Title: VIT_00s0375g00030 (Alpha-galactosidase) in Vitis vinifera [D7U6F9]

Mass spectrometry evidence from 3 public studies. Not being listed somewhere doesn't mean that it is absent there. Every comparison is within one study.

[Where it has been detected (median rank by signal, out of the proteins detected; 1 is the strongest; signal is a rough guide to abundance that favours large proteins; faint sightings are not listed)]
leaf (Vitis vinifera with Grapevine red blotch virus) [#570 of 3000 (1 study)]
leaf [#720 of 2900 (1 study)]
leaf petiole [#870 of 3900 (1 study)]
berry skin (Vitis vinifera with Vitis labrusca) [#520 of 820 (1 study)]
leaf petiole (Vitis vinifera with Grapevine red blotch virus) [#1300 of 4000 (1 study)]

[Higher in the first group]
veraison vs pre-veraison — berry mesocarp of Niagara Rosada grapevine — 1.6× (n=3)